# ssr1 – Translocon-associated protein subunit alpha in Danio rerio

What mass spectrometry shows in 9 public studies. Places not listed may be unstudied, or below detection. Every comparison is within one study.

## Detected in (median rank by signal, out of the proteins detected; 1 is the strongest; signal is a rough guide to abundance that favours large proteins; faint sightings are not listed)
• PAC2 cells | no. 420 of 6400 (1 study)
• larval trunk | no. 490 of 5700 (1 study)
• larva | no. 660 of 3700 (2 studies, 330 to 980)
• embryo | no. 490 of 1500 (1 study)
• testis | no. 640 of 1100 (1 study)
• eye | no. 1200 of 2700 (1 study)
• sperm | no. 1900 of 4700 (1 study)
• atrium | no. 2100 of 5300 (1 study)
• ventricle | no. 2200 of 5000 (1 study)

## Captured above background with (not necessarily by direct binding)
• AHA-labeled (4 mM, 48 h) vs unlabeled control — BONCAT (DBCO-agarose click) pull-downs from whole zebrafish larvae — quantified only in AHA 48 h (n=3)